== MPN domain-containing protein (Mpnd) in Rattus norvegicus [A0A8I5ZX75] ==

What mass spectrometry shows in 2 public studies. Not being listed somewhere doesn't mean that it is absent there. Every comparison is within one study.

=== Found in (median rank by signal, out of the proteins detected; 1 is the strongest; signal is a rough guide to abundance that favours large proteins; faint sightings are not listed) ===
* INS-1E cells: #4000 of 10000 (1 study)
* heart: #4600 of 6700 (1 study)

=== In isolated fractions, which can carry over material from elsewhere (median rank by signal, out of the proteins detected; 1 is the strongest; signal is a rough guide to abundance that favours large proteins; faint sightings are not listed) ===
* INS-1E cells, nucleus: #2800 of 9300 (1 study)

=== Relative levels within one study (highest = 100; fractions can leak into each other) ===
* fractions of INS-1E cells: nucleus 100, membranes 70, whole 58, cytoplasm 47

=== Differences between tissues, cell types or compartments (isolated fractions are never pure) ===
* cytoplasm vs total lysate [Rattus norvegicus INS-1E cells]: 1.6× lower (n=3)
* nucleus vs total lysate [Rattus norvegicus INS-1E cells]: 1.6× higher (n=3)